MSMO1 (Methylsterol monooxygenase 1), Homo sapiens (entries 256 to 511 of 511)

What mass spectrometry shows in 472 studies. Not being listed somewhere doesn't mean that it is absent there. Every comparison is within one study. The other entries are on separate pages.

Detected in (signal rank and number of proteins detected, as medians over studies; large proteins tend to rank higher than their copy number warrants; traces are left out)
thoracic aorta | rank 4600 of 6800 (1 study)
OECM-1 cells | rank 4700 of 6700 (1 study)
Ewing sarcoma cells | rank 5000 of 7300 (1 study)
pancreatic tumor | rank 5100 of 7600 (1 study)
JJN-3 cells | rank 5400 of 8400 (1 study)
SU.86.86 cells | rank 5400 of 7900 (1 study)
LP-1 cells | rank 5500 of 8100 (1 study)
HUVEC | rank 5800 of 8500 (3 studies, 3200 to 6200)
HaCaT cells | rank 6100 of 9000 (2 studies, 5700 to 6600)
Merkel cell carcinoma xenograft tumor (Homo sapiens with Mus musculus) | rank 7400 of 11000 (1 study)

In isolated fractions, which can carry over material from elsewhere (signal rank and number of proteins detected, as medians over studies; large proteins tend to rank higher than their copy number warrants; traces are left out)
P493-6 cells, membranes | rank 120 of 2700 (1 study)
IMR-5 cells, plasma membrane | rank 310 of 4500 (1 study)
Huh7 cells, polysomes | rank 160 of 1100 (1 study)
induced pluripotent stem cells, mitochondria-enriched membranes | rank 320 of 3300 (1 study)
SH-SY5Y cells, extracellular neuromelanin-like granules | rank 330 of 1900 (1 study)
virions (Zaire ebolavirus with Homo sapiens) | rank 470 of 3300 (1 study)
Kelly cells, plasma membrane | rank 470 of 3400 (1 study)
SK-N-AS cells, plasma membrane | rank 550 of 4400 (1 study)
BEAS-2B cells, cytoplasm | rank 630 of 3800 (1 study)
adipocytes, mitochondria | rank 460 of 2000 (1 study)
SK-N-BE(2)-C cells, plasma membrane | rank 780 of 4900 (1 study)
SH-SY5Y cells, plasma membrane | rank 860 of 4600 (1 study)
umbilical vein endothelial cells, mitochondria | rank 680 of 2900 (1 study)
fetal cortex cerebroids, insoluble extracellular matrix fraction | rank 660 of 2500 (1 study)
ARPE-19 cells, late endosomes | rank 700 of 2400 (1 study)
neuroblastoma xenograft, plasma membrane | rank 940 of 4300 (1 study)
HEK293F cells, microsomes | rank 870 of 3500 (1 study)
iPSC-derived cardiac fibroblast matrix, decellularized extracellular matrix | rank 1100 of 5700 (1 study)
IMR-90 cells, soluble fraction | rank 1500 of 7100 (1 study)
NB-EBC1 cells, plasma membrane | rank 1400 of 5000 (1 study)
IMR-90 cells, insoluble fraction | rank 1900 of 7300 (1 study)
A549 cells, late endosomes (Homo sapiens with Influenza A virus) | rank 1900 of 7200 (1 study)
glioblastoma cells, mitochondria-associated membranes | rank 2100 of 7500 (1 study)

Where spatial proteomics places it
endoplasmic reticulum | Flp-In 293 cells, MRC-5 cells, U2OS cells, liver, HEK293 cells, SGBS adipocytes, iNeurons, CFBE41o- cells, A549 cells

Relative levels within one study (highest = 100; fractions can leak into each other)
autonomic ganglia cancer cell lines 100, upper aerodigestive tract cancer cell lines 96, central nervous system cancer cell lines 54, prostate cancer cell lines 54, down to haematopoietic and lymphoid cancer cell lines 27
HCC70 cells 100, HCC1569 cells 98, BT-549 cells 71, HCC1187 cells 58, down to LCC2 cells 24
hepatocytes 100, liver sinusoidal endothelial cells 13, hepatic stellate cells 9, Kupffer cells 2
embryonic stem cells 100, embryoid bodies 72, foreskin fibroblasts 46
induced pluripotent stem cells 100, iPSC-derived endothelial cells 52, HUVEC 16
CAL-33 cells 100, SK-N-AS cells 91, Jurkat cells 78, HEK293T cells 34
Huh7 cells 100, HuH-6 cells 57, HuH-1 cells 43, PLC/PRF/5 cells 37, down to SNU-182 cells 4
Jurkat cells 100, SK-MEL-147 cells 85, A431 cells 85, SK-MEL-2 cells 77, down to K562 cells 14
Panc 10.05 cells 100, HPAC cells 82, AsPC-1 cells 54, PANC-1 cells 40, down to MIA PaCa-2 cells 13
Huh7 cells 100, Huh-6 cells 57, HuH-1 cells 43, PLC/PRF/5 cells 37, down to SNU-182 cells 4
astrocytes 100, GIN31 cells 31, GIN8 cells 22, GIN28 cells 21
NOMO-1 cells 100, K562 cells 71, MOLM-16 cells 12
fractions of MDA-MB-231 cells: motile vesicles 100, large extracellular vesicles 94, blebbisomes 62, small extracellular vesicles 5

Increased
22Rv1 prostate cancer cells vs benign RWPE-1 cells, both in MEM [human 22Rv1 prostate cancer cells vs human RWPE-1 benign prostate epithelial cells]: 1.8x (n=3)
JNK-IN-8 (5 µM, 24 h) vs untreated [human A375 melanoma cells]: 3.5x (n=3)
gemcitabine plus JNK-IN-8 vs gemcitabine alone [human A375 melanoma cells]: 2.5x (n=3)
gefitinib (48 h) vs untreated, both with BCL6 siRNA [human A431 epidermoid carcinoma cells]: 1.5x (n=3)
PRDX6 knockdown vs control siRNA, both with 4 Gy ionizing radiation [human A549 lung carcinoma cells]: 1.5x (n=3)
3D culture vs 2D adherent culture, control shGFP cells [human A673 Ewing sarcoma cells]: 1.4x (n=3)
adrenocortical tumour vs normal adrenal tissue [adrenal gland tissue from children]: 3.2x (n=32)
osteogenic induction for 14 days vs growth medium (day 0), mock control cells [human ASC/TERT1 adipose-derived mesenchymal stem cells carrying an empty vector]: 7.8x (n=3)
triple-negative breast tumor vs matched adjacent non-tumor tissue [surgically resected breast tissue from patients with triple-negative breast cancer]: 4.4x (n=9)
0.3 µM Compound X (18 h) vs DMSO vehicle [primary human intrahepatic cholangiocytes grown in culture]: 2x (n=3)
96 h after BCR stimulation vs before stimulation [primary chronic lymphocytic leukemia B cells from peripheral blood of patients, cultured ex vivo]: quantified only in 96 h (n=6)
differentiated cells vs stem cells [differentiated epithelial cells of human colon organoids grown in vitro vs stem cells of human colon organoids grown in vitro]: 3.7x (n=3)
goblet cells vs stem cells [goblet cells of human colon organoids grown in vitro vs stem cells of human colon organoids grown in vitro]: 1.8x (n=3)
1% O2 vs 20% O2 for 7 days [primary human coronary artery endothelial cells cultured for 7 days]: 3.5x (n=5)
cortical organoids (IDMA medium) vs undifferentiated iPSCs [10-week cortical organoids differentiated from human induced pluripotent stem cells vs human induced pluripotent stem cells (UCLiOO017-A-1 line)]: 8.4x (n=3)
cortical organoids (BrainPhys medium) vs undifferentiated iPSCs [10-week cortical organoids differentiated from human induced pluripotent stem cells vs human induced pluripotent stem cells (UCLiOO017-A-1 line)]: 9x (n=3)
covalent PIN1 inhibitor CL41 vs DMSO [cultured human cells]: 1.6x (n=2)
covalent PIN1 inhibitor CL71 vs DMSO [cultured human cells]: 1.7x (n=2)
covalent PIN1 inhibitor CL74 vs DMSO [cultured human cells]: 1.5x (n=2)
Torin plus ATR inhibitor vs Torin alone [cultured human cells (FamC set)]: 1.7x (n=4)
Torin plus ATR inhibitor vs Torin alone [cultured human cells (FamB set)]: 2.1x (n=4)
conversion into adipocyte-like cells vs non-converted fibroblasts [normal human dermal fibroblasts cultured in vitro]: 2x (n=6)
rosiglitazone vs solvent control [adipocytes differentiated in culture from stromal vascular fraction cells of human subcutaneous adipose tissue]: 5.1x (n=7)
Alzheimer's disease (Braak 4-6) vs non-demented controls (Braak 0-3) [frontal cortex tissue homogenates from human donors]: 1.6x (n=30)
chloroquine vs untreated [human Hap1 cells]: 2x (n=2)
BRG1 knockout after 8 months vs early time point [human HCT116 colorectal cancer cells]: 1.8x (n=2)
auxin-induced UPF1 depletion (12 h) vs DMSO [human HCT116 cells with auxin-inducible degron-tagged UPF1]: 1.7x (n=3)
auxin-induced UPF1 depletion (18 h) vs DMSO [human HCT116 cells with auxin-inducible degron-tagged UPF1]: 2x (n=5)
auxin-induced UPF1 depletion (24 h) vs DMSO [human HCT116 cells with auxin-inducible degron-tagged UPF1]: 2.5x (n=4)
indisulam (24 h) vs DMSO [human HCT116 cells]: 2x (n=6)
CSC-enriched spheroids in serum-free 3D culture vs adherent parental cells in serum-containing medium [human HCT116 colorectal cancer cells]: 2.6x (n=3)
14 days on 2D polystyrene vs day 0 [CD34-positive hematopoietic stem cells from mobilized peripheral blood of healthy donors, expanded in vitro]: 2.8x (n=4)
14 days on 3D PDMS scaffolds vs day 0 [CD34-positive hematopoietic stem cells from mobilized peripheral blood of healthy donors, expanded in vitro]: 3.7x (n=4)
day 12 of hepatogenic differentiation vs day 0 undifferentiated [human induced pluripotent stem cells undergoing hepatogenic differentiation]: 1.8x (n=4)
day 12 of HC3X differentiation vs day 0 undifferentiated [human induced pluripotent stem cells undergoing hepatogenic differentiation]: 3.1x (n=4)
day 20 of HC3X differentiation vs day 0 undifferentiated [human induced pluripotent stem cells undergoing hepatogenic differentiation]: 2.4x (n=4)
HCMV infection (72 h) vs mock, in wild-type cells [human HFF-1 foreskin fibroblasts]: quantified only in WT HCMV 72h (n=4)
RSL3 vs vehicle (DMSO) [human HT-1080 fibrosarcoma cells]: 2.3x (n=3)
10 µM DUBTAC A1 (48 h) vs DMSO [human Huh7 cells]: 1.9x (n=3)
serum starvation (0.01% FBS, 1 day) vs complete medium [proliferative early-passage human IMR90 lung fibroblasts]: 4.4x (n=3)
induced hepatocytes vs iPSCs, both control [induced hepatocytes differentiated from human iPSCs in culture vs human induced pluripotent stem cells]: 2.1x (n=5)
day 1 vs day 0 of neuronal differentiation [H9 human embryonic stem cells differentiating into induced neurons by NGN2 induction]: 1.3x (n=2)
iPSC 201B7 vs parental dermal fibroblasts [human induced pluripotent stem cells 201B7 vs human dermal fibroblasts HDF1388 in culture]: 5.2x (n=3)
day 4 of differentiation vs day 0 iPSCs [human Ff-I01 iPSCs differentiated into hepatocyte-like cells in 2D culture]: 2.2x (n=2)
day 7 of differentiation vs day 0 iPSCs [human Ff-I01 iPSCs differentiated into hepatocyte-like cells in 2D culture]: 2.7x (n=3)
day 9 of differentiation vs day 0 iPSCs [human Ff-I01 iPSCs differentiated into hepatocyte-like cells in 2D culture]: 2.8x (n=3)
day 11 of differentiation vs day 0 iPSCs [human Ff-I01 iPSCs differentiated into hepatocyte-like cells in 2D culture]: 5.1x (n=3); this study has 3 more such comparisons
PMA vs untreated, in SNORD98-inactivated cells [human K562 cells with SNORD98 gene inactivated]: 1.6x (n=4)
CDS2 knockout vs control sgRNA [human K562 leukemia cells]: 2x (n=4)
ATP6V1E1 knockdown vs non-targeting control [lysosomes isolated by Lyso-IP from human K562 CRISPRi cells (total lysosomal extract)]: 4.4x (n=3)
imatinib-resistant ImR vs parental K562, both drug-free [human K562 chronic myeloid leukemia cells and their imatinib-resistant derivative ImR]: 1.5x (n=4)
LIN28A overexpression vs empty vector [human K562 cells stably transduced with a lentiviral vector]: 1.4x (n=3)
hepatocellular carcinoma vs intrahepatic cholangiocarcinoma on normal liver [fresh-frozen tumour tissue from patients with liver or bile duct cancers]: 5.2x (n=6)
10 nM R1881 vs ethanol vehicle [human LNCaP cells grown in charcoal-stripped serum medium]: 3.2x (n=3)
day 15 of differentiation vs day 0, wild type [human LUHMES cells differentiated towards neurons in culture]: 2.1x (n=3)
lung tumor vs normal tumor-adjacent tissue [lung tissue of non-small cell lung cancer patients]: 1.5x (n=25)
CL1-5 cell line vs CL1-0 cell line [membrane proteins from human lung adenocarcinoma cell lines]: 3.3x (n=3)
A-83-01 vs no inhibitor, both with TGFb [human LX2 hepatic stellate cells]: 1.6x (n=3)
doxycycline-induced expanded PABPN1 (Ala16) vs vehicle [cytosolic fraction of human MB135 myoblasts with inducible PABPN1 Ala16]: 1.5x (n=3)
co-culture with MDA-MB-231 cells (24 h, Transwell) vs culture alone [human MCF7 breast cancer cells]: 1.3x (n=3)
PLXNB2 siRNA knockdown vs control siRNA, both as clusters [human MDA-MB-231 breast cancer cells]: 1.6x (n=3)
cisplatin-resistant vs cisplatin-sensitive [human MDA-MB-231 triple-negative breast cancer cells]: quantified only in cisplatin resistant (n=3)
palbociclib (7 days) vs DMSO, in serum-containing medium [human MDA-MB-231 breast cancer cells]: 1.6x (n=2)
IGF1 supplementation vs none, day 3 of differentiation [primary human myotubes differentiated in culture from skeletal muscle myoblasts in serum-free medium]: 3.4x (n=4)
IGF1 supplementation vs none, day 5 of differentiation [primary human myotubes differentiated in culture from skeletal muscle myoblasts in serum-free medium]: 1.8x (n=4)
IGF1 supplementation vs none, day 7 of differentiation [primary human myotubes differentiated in culture from skeletal muscle myoblasts in serum-free medium]: 1.6x (n=4)
IGF1 supplementation vs none, day 10 of differentiation [primary human myotubes differentiated in culture from skeletal muscle myoblasts in serum-free medium]: 1.5x (n=4); this study has 2 more such comparisons
CDS2 knockout vs control sgRNA [human NCI-H2030 lung cancer cells]: 2.5x (n=4)
radioresistant OE33R vs parental radiosensitive OE33P [human OE33 oesophageal adenocarcinoma cells]: 1.8x (n=4)
RMC-7977 (168 h) vs DMSO [human PANC-1 pancreatic cancer cells]: 2.3x (n=3)
JWJ-01-306 (5 days) vs DMSO [human pancreatic ductal adenocarcinoma cells]: 4.2x (n=3)
sotorasib plus JWJ-01-306 vs sotorasib alone (5 days) [human pancreatic ductal adenocarcinoma cells]: 2.2x (n=3)
500 nM brequinar (24 h) vs DMSO [human PaTu-8988T pancreatic cancer cells]: 1.7x (n=3)
5 uM brequinar (24 h) vs DMSO [human PaTu-8988T pancreatic cancer cells]: 1.8x (n=3)
doxycycline-induced EWSR1-FLI1 knockdown vs untreated [human RD-ES Ewing sarcoma cells with doxycycline-inducible EWSR1-FLI1 shRNA]: 2.5x (n=3)
day 8 vs day 0 of neuronal induction, 2D culture [human ReNcell neural stem cells differentiated into neurons]: 2.4x (n=2)
day 18 vs day 0 of neuronal induction, 2D culture [human ReNcell neural stem cells differentiated into neurons]: 2.1x (n=2)
day 18 vs day 0 of neuronal induction, 3D culture [human ReNcell neural stem cells differentiated into neurons]: 1.9x (n=2)
miR-143 mimic vs scrambled control miRNA [primary human retinal endothelial cells]: 1.7x (n=4)
48 h after enzymatic dissociation vs undissociated monolayer [human induced pluripotent stem cell-derived retinal pigment epithelium monolayers]: 2.2x (n=3)
retinoic acid in 3% FBS for 6 days vs undifferentiated [human SH-SY5Y neuroblastoma cells]: 3.4x (n=3)
3D culture vs 2D culture [human SK-HEP-1 hepatocellular carcinoma cells]: 1.6x (n=4)
hypoxia vs normoxia, both at pH 7.4 [human SW1222 colorectal cancer cells]: 3.3x (n=3)
hypoxia vs normoxia, both at pH 6.4 [human SW1222 colorectal cancer cells]: 3x (n=3)
acidic pH 6.4 vs pH 7.4, both in hypoxia [human SW1222 colorectal cancer cells]: 1.6x (n=3)
chronic vs acute stimulation at day 8 [in vitro stimulated primary human T cells]: 1.6x (n=3)
1 µM L41 (72 h) vs untreated [human U251 glioblastoma cells]: 1.9x (n=3)
1 µM ALGERNON (72 h) vs untreated [human U251 glioblastoma cells]: 2.4x (n=3)
TBXT-inhibiting DARPin D4 vs control DARPin E3_5, both with non-targeting sgRNA [human UM-Chor1 chordoma cells expressing Cas9]: 1.6x (n=3)
1 nM R1881 for 14 h vs DMSO [human VCaP prostate cancer cells after 2 days in hormone-deprived medium]: 2.5x (n=3)
1 nM R1881 for 28 h vs DMSO [human VCaP prostate cancer cells after 2 days in hormone-deprived medium]: 3.6x (n=3)

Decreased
vemurafenib (24 h) vs untreated [human A375 melanoma cells]: quantified only in untreated (n=3)
riboflavin-deficient vs 1 µM riboflavin medium, 144 h [human A375 melanoma cells]: 2x (n=5)
tubercidin vs DMSO, SARS-CoV infected [human A549-ACE2 cells]: 1.5x (n=4)
LPS (24 h) vs untreated [differentiated polarized monolayers of human ARPE-19 cells]: 1.6x (n=3)
SARS-CoV-2 infection vs mock [primary human brain astrocytes cultured from healthy cortical tissue]: 1.8x (n=3)
HIV-1 and SARS-CoV-2 co-infection vs mock [primary human brain astrocytes cultured from healthy cortical tissue]: 1.7x (n=3)
100 µM paraquat (24 h) vs untreated [primary human brain microvascular endothelial cells expanded in culture]: 2.3x (n=3)
prototypic OROV BeAn infection vs mock [brain organoids derived from human induced pluripotent stem cells]: 2.2x (n=3)
novel reassortant OROV infection vs mock [brain organoids derived from human induced pluripotent stem cells]: 1.9x (n=3)
DZNep vs vehicle, SARS-CoV-2 infected [primary normal human bronchial epithelial cells (NHBE) grown in culture]: 1.6x (n=6)
RS-35d (20 µM, 24 h) vs DMSO vehicle [human BxPC-3 pancreatic ductal adenocarcinoma cells]: 2x (n=3)
TNFa-mix vs untreated [human Caco-2 cells]: 1.5x (n=6)
SARS-CoV-2 infection (24 h) vs mock [human Calu-3 cells]: 2.2x (n=3)
hESC-macrophage engraftment vs no macrophages, day 3 [engineered cardiac microtissues from human embryonic stem cell-derived cardiomyocytes and fibroblasts]: 1.9x (n=7)
doxycycline-induced EWSR1-ERG knockdown vs untreated [human CHLA-25 Ewing sarcoma cells with doxycycline-inducible EWSR1-ERG shRNA]: 1.6x (n=3)
interferon gamma (600 ng/ml, 48 h) vs DMSO vehicle control [colorectal cancer patient-derived organoid cells expanded in culture]: 2.7x (n=3)
Plasmax vs DMEM culture medium [human CRL-1620 brain cancer cells]: 2.2x (n=3)
Torin vs DMSO [cultured human cells (FamC set)]: 2.2x (n=4)
Torin vs DMSO [cultured human cells (FamB set)]: 1.9x (n=4)
cysteine vs untreated [human cultured cells]: 2.3x (n=3)
14 days of differentiation (PBS) vs undifferentiated [human neural stem cells differentiated in culture for 14 days vs human neural stem cells in culture]: 1.8x (n=3)
embryoid body differentiation vs undifferentiated stem cells [embryoid bodies differentiated from human H9 embryonic stem cells vs human H9 embryonic stem cells]: 1.4x (n=3)
embryoid body differentiation vs undifferentiated stem cells [embryoid bodies differentiated from human HS980 embryonic stem cells vs human HS980 embryonic stem cells]: 1.4x (n=3)
Q-VD-OPh vs DMSO vehicle [normal human epidermal keratinocytes cultured from neonatal foreskin]: 2.7x (n=3)
doxycycline-induced EWSR1-ERG knockdown vs untreated [human EW-3 Ewing sarcoma cells with doxycycline-inducible EWSR1-ERG shRNA]: 1.5x (n=3)
YRDC knockdown vs control knockdown, both in high threonine medium [human GSC456 glioblastoma stem cells]: 1.6x (n=4)
gefitinib-resistant HCC827/GR vs parental HCC827 [human HCC827 lung adenocarcinoma cells]: 1.8x (n=3)
YME1L siRNA vs control siRNA, in wild type [mitochondria isolated from human HEK293 cells]: 2.3x (n=3)
BI03058451 (1 µM, 24 h) vs DMSO [human HEK293 cells]: 1.4x (n=3)
cycloheximide (100 µg/ml, 24 h) vs DMSO [human HEK293 cells]: 1.4x (n=3)
CC-885 (1 µM, 24 h) vs DMSO [human HEK293 cells]: 1.4x (n=3)
SDHA knockout vs control [human HEK293 cells]: 1.8x (n=3)
hypoxia (1% O2, 1 week) vs normoxia (21% O2) [human HEK293 wild-type cells]: 1.9x (n=3)
chronic heat stress 39 °C for 4 days vs 37 °C, Hsp90α knockout [human HEK293T cells]: 1.5x (n=3)
chronic heat stress 39 °C for 4 days vs 37 °C, Hsp90β knockout [human HEK293T cells]: 1.9x (n=3)
HNF4A DNA-binding domain deletion vs wild type, at day 9 [hepatic progenitor cells (day 9 of differentiation) derived from human embryonic stem cells]: 9.3x (n=4)
PRMT6 knockout vs none, both in JMJD5 knockout cells [human HepG2 cells]: 1.6x (n=3)
sodium butyrate (0.5 mM, 5 days) vs undifferentiated [human HL-60 clone 15 cells]: 3.8x (n=4)
sodium butyrate plus IL-5 (5 days) vs undifferentiated [human HL-60 clone 15 cells]: 2.2x (n=4)
PHD2 and GSTP1 double knockout vs control [human HT29 colorectal cancer cells]: 1.6x (n=3)
25 µM mitragynine (24 h) vs DMSO vehicle [human HT-29 colorectal adenocarcinoma cells]: 2.2x (n=5)
50 µM mitragynine (24 h) vs DMSO vehicle [human HT-29 colorectal adenocarcinoma cells]: 2x (n=5)
poliovirus (4 h) vs mock [polysomes isolated from human Huh7 cells]: 2x (n=3)
replicative senescent vs proliferative [NP-40-soluble fraction of human IMR90 lung fibroblasts]: 1.6x (n=4)
DMAG-17 (3 days) vs untreated [proliferative early-passage human IMR90 lung fibroblasts]: 2.1x (n=3)
hydrogen peroxide (2 h, lysed 24 h later) vs untreated [proliferative early-passage human IMR90 lung fibroblasts]: 2.1x (n=3)
day 4 vs day 0 of neuronal differentiation [H9 human embryonic stem cells differentiating into induced neurons by NGN2 induction]: 2.1x (n=2)
day 6 vs day 0 of neuronal differentiation [H9 human embryonic stem cells differentiating into induced neurons by NGN2 induction]: 2x (n=2)
day 8 vs day 0 of neuronal differentiation [H9 human embryonic stem cells differentiating into induced neurons by NGN2 induction]: 1.8x (n=2)
day 10 vs day 0 of neuronal differentiation [H9 human embryonic stem cells differentiating into induced neurons by NGN2 induction]: 2.1x (n=2)
day 12 vs day 0 of neuronal differentiation [H9 human embryonic stem cells differentiating into induced neurons by NGN2 induction]: 1.9x (n=2)
day 7 of neuronal induction vs undifferentiated iPSCs [human iPSC-derived cells carrying doxycycline-inducible NGN2, cultured feeder-free]: 1.8x (n=3)
day 14 of neuronal induction vs undifferentiated iPSCs [human iPSC-derived cells carrying doxycycline-inducible NGN2, cultured feeder-free]: 2x (n=3)
pro-fibrotic conditions (no bFGF, higher seeding density) vs control (bFGF) [decellularized extracellular matrix deposited by iPSC-derived cardiac fibroblasts]: 2.9x (n=3)
day 10 of neuronal differentiation vs undifferentiated iPSCs [human KOLF2.1J iPSCs differentiated into neurons in culture]: 1.8x (n=5)
day 14 of neuronal differentiation vs undifferentiated iPSCs [human KOLF2.1J iPSCs differentiated into neurons in culture]: 2.1x (n=5)
day 21 of neuronal differentiation vs undifferentiated iPSCs [human KOLF2.1J iPSCs differentiated into neurons in culture]: 1.5x (n=5)
day 28 of neuronal differentiation vs undifferentiated iPSCs [human KOLF2.1J iPSCs differentiated into neurons in culture]: 1.6x (n=5)
day 1 vs day 0 of doxycycline-induced NGN3 differentiation [human NGN3-inducible iPSC-derived neurons (NGN3m line) differentiated in culture]: quantified only in Day 0 (n=3)
day 3 vs day 0 of doxycycline-induced NGN3 differentiation [human NGN3-inducible iPSC-derived neurons (NGN3m line) differentiated in culture]: quantified only in Day 0 (n=3)
HSV-1 (MOI 0.1, 5 days) vs mock infection [human iPSC-derived (KOLF2.1J) neurons differentiated for 21 days]: 1.6x (n=3)
HSV-1 (MOI 1, 5 days) vs mock infection [human iPSC-derived (KOLF2.1J) neurons differentiated for 21 days]: 1.7x (n=3)
apical-out suspension culture vs Matrigel culture, both in differentiation medium for 6 days [human jejunal enteroids derived from adult stem cells]: 2x (n=4)
MYLIP knockdown vs non-targeting control [lysosomes isolated by Lyso-IP from human K562 CRISPRi cells (total lysosomal extract)]: 24x (n=3)
hepatocellular carcinoma tumor vs adjacent non-tumor tissue [liver tissue from patients with hepatocellular carcinoma]: 2.6x (n=124)
MALAT1 knockdown vs negative control [human LM3 hepatocellular carcinoma cells]: quantified only in control (n=3)
transformed M1B26 cells vs MCF10A cells [FACS-sorted green-labelled human M1B26 cells (transformed MCF10A derivative) vs FACS-sorted red-labelled human MCF10A breast epithelial cells]: 1.7x (n=5)
tamoxifen-resistant (TAMR) vs parental, both serum-starved and unstimulated [human MCF7 breast cancer cells]: 2.2x (n=3)
TR-57 (150 nM, 48 h) vs DMSO vehicle [human MDA-MB-231 triple-negative breast cancer cells]: 4.5x (n=11)
pomalidomide (24 h) vs DMSO [human MM.1S multiple myeloma cells]: 1.7x (n=2)
YKL-06-102 (24 h) vs DMSO [human MM.1S multiple myeloma cells]: 1.3x (n=2)
100 nM crenolanib vs DMSO control [human MOLM-14 acute myeloid leukemia cells]: 3.1x (n=3)
crenolanib plus HPI-1 combination vs DMSO control [human MOLM-14 acute myeloid leukemia cells]: 3.1x (n=3)
IFN-γ (48 h) vs no IFN-γ, both with negative control siRNA [human NCI-H1944 lung adenocarcinoma cells]: 1.6x (n=3)
IFN-γ (48 h) vs no IFN-γ, both with PTP4A1 siRNA [human NCI-H1944 lung adenocarcinoma cells]: 1.5x (n=3)
5 uM brequinar (7 days) vs DMSO [human PaTu-8902 pancreatic cancer cells]: 1.8x (n=3)
PC3 prostate cancer cells vs benign RWPE-1 cells, both in MEM [human PC3 prostate cancer cells vs human RWPE-1 benign prostate epithelial cells]: 1.9x (n=3)
compound T (48 h) vs DMSO [human PC3 cells]: 1.8x (n=3)
STAU1 knockdown vs control [human RD embryonal rhabdomyosarcoma cells]: 2.1x (n=3)
10 µM TBBPA vs DMSO (8 days) [in vitro differentiated human SGBS adipocytes]: 2.2x (n=4)
10 µM TCBPA vs DMSO (8 days) [in vitro differentiated human SGBS adipocytes]: 1.8x (n=4)
VZV infection (22 h) vs uninfected [human SK-N-BE2 neuroblastoma cells]: 1.8x (n=4)
VZV infection (30 h) vs uninfected [human SK-N-BE2 neuroblastoma cells]: 1.7x (n=4)
MZ1-resistant vs parental [human SUM159 breast cancer cells]: 12x (n=4)
SW620 vs SW480 cells [human SW620 colorectal adenocarcinoma cells vs human SW480 colorectal adenocarcinoma cells]: 1.7x (n=3)
temozolomide for 3 days vs untreated [human U251 glioblastoma cells under continuous temozolomide treatment]: 1.8x (n=5)
TA shRNA knockdown vs no knockdown, both with doxycycline for 9 days [human WaGa Merkel cell carcinoma cells]: quantified only in control (n=3)
TA shRNA knockdown vs wild type (10 days) [human WaGa Merkel cell carcinoma cells]: 2.1x (n=3)

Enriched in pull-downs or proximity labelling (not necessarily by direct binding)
HA-SARS-CoV-2 NSP6 pull-down vs control pull-down [anti-HA pull-downs from human A549 cells expressing HA-tagged viral proteins]: quantified only in SARS2 NSP6 (n=4)
NDUFA9 pull-down vs mitochondrial-targeted control, empty vector, DMSO [streptavidin pull-downs of mitochondrial fractions from human cultured cells expressing TurboID (BF) fusions]: 2.6x (n=3)
ATP5A pull-down vs mitochondrial-targeted control, empty vector, DMSO [streptavidin pull-downs of mitochondrial fractions from human cultured cells expressing TurboID (BF) fusions]: 2.6x (n=3)
x-alk-IAA probe with UV vs DMSO vehicle [neutravidin pull-downs of clicked probe-labeled proteins from human epithelial cancer cells]: quantified only in x-alk-IAA UV (n=4)
x-alk-IAA probe with UV vs without UV [neutravidin pull-downs of clicked probe-labeled proteins from human epithelial cancer cells]: 3.2x (n=4)
RPAP3 BioID vs EGFP BioID, with FBS [streptavidin pull-downs of BioID-labelled proteins from human Flp-In T-REx 293 cells]: quantified only in RPAP3 FBS (n=3)
wild-type envelope pull-down vs control pull-down [anti-FLAG pull-downs from human HaCaT keratinocytes expressing FLAG-tagged dengue virus envelope protein]: 3.4x (n=3)
ZDHHC15(Y184G) vs wild-type ZDHHC15, both labelled with 20-cPr probe [probe-labelled, click-enriched proteins from human HEK293T cells overexpressing ZDHHC15]: quantified only in Y184G mutant (n=4)
ZDHHC20(Y181G) vs wild-type ZDHHC20, both labelled with 18-Bz probe [probe-labelled, click-enriched proteins from human HEK293T cells overexpressing ZDHHC20]: 3.1x (n=4)
FAM134C homodimer pull-down vs Venus fragments alone [anti-GFP pull-downs from human HEK293T cells transiently expressing split-Venus fragments]: quantified only in FAM134C homodimer (n=3)
FAM134B BiCAP pull-down vs control vector pull-down [anti-GFP BiCAP pull-downs from human HEK293T cells co-expressing V1 and V2 constructs]: 3.6x (n=3)
FAM134B BiCAP pull-down vs control vector pull-down, both with Torin 1 [anti-GFP BiCAP pull-downs from human HEK293T cells co-expressing V1 and V2 constructs]: 4.4x (n=3)
STAT1-TurboID vs TurboID-GFP, no IFN-α2 [streptavidin pull-downs of biotinylated proteins from human MRC-5/hTERT lung fibroblasts expressing TurboID fusions]: 15x (n=3)
STAT2-TurboID vs TurboID-GFP, no IFN-α2 [streptavidin pull-downs of biotinylated proteins from human MRC-5/hTERT lung fibroblasts expressing TurboID fusions]: 26x (n=3)

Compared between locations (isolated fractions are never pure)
embryonal carcinoma cells vs foreskin fibroblasts [Homo sapiens]: 2.4x lower (n=3)
density fraction 4 (endo-lysosomal-enriched EVs) vs fraction 1 (plasma membrane-enriched EVs) [extracellular vesicles isolated by density gradient from postmortem brain tissue of individuals with Alzheimer's disease]: 1.8x higher (n=8)
density fraction 7 (mitochondria-enriched EVs) vs fraction 4 (endo-lysosomal-enriched EVs) [extracellular vesicles isolated by density gradient from postmortem brain tissue of individuals with Alzheimer's disease]: 2.4x higher (n=8)
cultured fibroblasts vs cultured keratinocytes [Homo sapiens]: 11x lower (n=5)
fibroblasts vs embryonic stem cells [Homo sapiens]: 2.5x lower (n=3)
foreskin fibroblasts vs HS980 embryonic stem cells [Homo sapiens]: 2.1x lower (n=3)
HCT116 vs HCT15 cells, both with BSA vehicle [Homo sapiens]: 2.1x lower (n=6)
nuclear fraction vs cytoplasmic fraction [Homo sapiens HEK293F cells]: quantified only in cytoplasm input (n=4)
hepatic stellate cells vs hepatocytes [Homo sapiens]: 7.9x lower (n=3)
HUVECs vs iPSCs [Homo sapiens]: 6.1x lower (n=3)
hiPS cells vs HEK293 cells, both carrying inducible KRAB-dCas9 [Homo sapiens]: 19x higher (n=3)
CD44-negative GLAST-negative oligodendrocyte-like cells vs CD44-positive GLAST-positive astrocyte-like cells [sorted cells of the IDH1-mutant astrocytoma-derived line LGG275 after growth factor withdrawal]: 3.2x lower (n=3)
liver sinusoidal endothelial cells vs hepatocytes [Homo sapiens]: 5.3x lower (n=3)
MoVes vs small EVs [extracellular vesicles from human MDA-MB-231 breast cancer cells]: 20x higher (n=3)
nucleus vs cytosol [human neural stem cells]: 1.8x higher (n=4)

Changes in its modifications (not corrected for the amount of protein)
K167 acetylation (Q15800): MS-275 (3 µM, 24 h) vs untreated [human HAP1 cells]: 1.4x higher (n=3)